**Proteome changes after CASP3 knockdown in human MDA-MB-231 breast cancer cells**

Caspase-3 is the main executioner protease of apoptosis, but this study proposed that its N-terminal prodomain also supports cell cycle progression, survival and the clearance of protein aggregates, independent of its catalytic activity. MDA-MB-231 triple-negative breast cancer cells were transduced with lentiviral shRNAs against CASP3 or a scrambled control. Sorted cells were compared three days after transduction.

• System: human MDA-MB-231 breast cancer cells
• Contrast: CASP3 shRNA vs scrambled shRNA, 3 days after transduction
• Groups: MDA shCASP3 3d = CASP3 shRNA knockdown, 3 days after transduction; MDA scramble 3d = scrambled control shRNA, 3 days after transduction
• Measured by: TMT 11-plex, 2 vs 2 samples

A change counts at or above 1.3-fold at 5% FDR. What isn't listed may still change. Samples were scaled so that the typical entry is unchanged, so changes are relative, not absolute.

Of 5270 proteins tested, 4 were higher and 47 lower in “MDA shCASP3 3d” than in “MDA scramble 3d”.

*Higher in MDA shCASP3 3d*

| gene name | name | fold | same direction in | q |
| --- | --- | --- | --- | --- |
| FRMD4A | FERM domain-containing protein 4A | 1.4x | 2/2 | 0.02 |
| FUBP1 | Far upstream element-binding protein 1 | 1.4x | 2/2 | 0.008 |
| MT1E | Metallothionein-1E | 1.3x | 2/2 | 0.008 |
| BAK1 | Bcl-2 homologous antagonist/killer | 1.3x | 2/2 | 0.008 |

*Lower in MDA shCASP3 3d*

| gene name | name | fold | same direction in | q |
| --- | --- | --- | --- | --- |
| CPNE8 | Copine-8 | 1.6x | 2/2 | 0.03 |
| LOXL2 | Lysyl oxidase homolog 2 | 1.6x | 2/2 | 0.004 |
| POLE4 | DNA polymerase epsilon subunit 4 | 1.6x | 2/2 | 0.004 |
| SETD7 | Histone-lysine N-methyltransferase SETD7 | 1.5x | 2/2 | 0.004 |
| EGFR | Epidermal growth factor receptor | 1.5x | 2/2 | 0.004 |
| NOTCH2 | Neurogenic locus notch homolog protein 2 | 1.5x | 2/2 | 0.004 |
| RDH11 | Retinol dehydrogenase 11 | 1.5x | 2/2 | 0.004 |
| SH2B3 | SH2B adapter protein 3 | 1.5x | 2/2 | 0.02 |
| ADAM9 | Disintegrin and metalloproteinase domain-containing protein 9 | 1.5x | 2/2 | 0.01 |
| SAA1 | Serum amyloid A-1 protein | 1.4x | 2/2 | 0.006 |
| WDR45 | WD repeat domain phosphoinositide-interacting protein 4 | 1.4x | 2/2 | 0.02 |
| DAG1 | Dystroglycan 1 | 1.4x | 2/2 | 0.01 |
| SH3PXD2A | SH3 and PX domain-containing protein 2A | 1.4x | 2/2 | 0.01 |
| HLA-B | HLA class I histocompatibility antigen, B alpha chain | 1.4x | 2/2 | 0.008 |
| TRUB1 | Pseudouridylate synthase TRUB1 | 1.4x | 2/2 | 0.008 |
| SIKE1 | Suppressor of IKBKE 1 | 1.4x | 2/2 | 0.02 |
| OPHN1 | Oligophrenin-1 | 1.4x | 2/2 | 0.008 |
| RNF5 | E3 ubiquitin-protein ligase RNF5 | 1.4x | 2/2 | 0.03 |
| FRMD6 | FERM domain-containing protein 6 | 1.4x | 2/2 | 0.008 |
| SERPINE1 | Plasminogen activator inhibitor 1 | 1.4x | 2/2 | 0.008 |
| SEMA7A | Semaphorin-7A | 1.4x | 2/2 | 0.02 |
| RAB21 | Ras-related protein Rab-21 | 1.4x | 2/2 | 0.008 |
| PTBP3 | Polypyrimidine tract-binding protein 3 | 1.4x | 2/2 | 0.008 |
| NAV1 | Neuron navigator 1 | 1.4x | 2/2 | 0.03 |
| DKK1 | Dickkopf-related protein 1 | 1.4x | 2/2 | 0.008 |
| RAB5B | Ras-related protein Rab-5B | 1.4x | 2/2 | 0.03 |
| PHLDA1 | Pleckstrin homology-like domain family A member 1 | 1.3x | 2/2 | 0.008 |
| NAPG | Gamma-soluble NSF attachment protein | 1.3x | 2/2 | 0.008 |
| RGS19 | Regulator of G-protein signaling 19 | 1.3x | 2/2 | 0.04 |
| KIF11 | Kinesin-like protein KIF11 | 1.3x | 2/2 | 0.008 |
| FCHO2 | F-BAR domain only protein 2 | 1.3x | 2/2 | 0.008 |
| NRP1 | Neuropilin-1 | 1.3x | 2/2 | 0.02 |
| CASP3 | Caspase-3 | 1.3x | 2/2 | 0.008 |
| NUBPL | Iron-sulfur cluster transfer protein NUBPL | 1.3x | 2/2 | 0.02 |
| UHRF1 | E3 ubiquitin-protein ligase UHRF1 | 1.3x | 2/2 | 0.008 |
| GNA11 | Guanine nucleotide-binding protein subunit alpha-11 | 1.3x | 2/2 | 0.01 |
| UBE2D1 | Ubiquitin-conjugating enzyme E2 D1 | 1.3x | 2/2 | 0.03 |
| OAT | Ornithine aminotransferase, mitochondrial | 1.3x | 2/2 | 0.008 |
| GOLM2 | Protein GOLM2 | 1.3x | 2/2 | 0.03 |
| PLAT | Tissue-type plasminogen activator | 1.3x | 2/2 | 0.02 |
| GOLGA1 | Golgin subfamily A member 1 | 1.3x | 2/2 | 0.009 |
| GLTP | Glycolipid transfer protein | 1.3x | 2/2 | 0.05 |
| sp |  | 1.3x | 2/2 | 0.02 |
| FZD2 | Frizzled-2 | 1.3x | 2/2 | 0.04 |
| JUNB | Transcription factor JunB | 1.3x | 2/2 | 0.01 |
| RBM3 | RNA-binding protein 3 | 1.3x | 2/2 | 0.01 |
| MAP2K6 | Dual specificity mitogen-activated protein kinase kinase 6 | 1.3x | 2/2 | 0.05 |

Most changes are decreases. They include cell-surface signalling proteins such as EGFR, NOTCH2, ADAM9, dystroglycan and semaphorin-7A, and secreted proteins such as SERPINE1, DKK1, LOXL2 and SAA1. Lower UHRF1 and POLE4 fit reduced DNA replication in cells that are slowing their cycle, and the pro-apoptotic BAK1 is slightly raised. All changes are modest, and off-target effects of the hairpins cannot be ruled out.